**LOC100807528 (Diaminopimelate epimerase) in Glycine max**

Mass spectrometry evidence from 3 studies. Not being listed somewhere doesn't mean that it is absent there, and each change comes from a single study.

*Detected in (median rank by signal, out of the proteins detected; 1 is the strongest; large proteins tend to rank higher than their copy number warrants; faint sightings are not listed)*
• root — #1300 of 5500 (1 study)
• radicle — #1300 of 3100 (1 study)
• alternative protein food — #1800 of 4300 (1 study)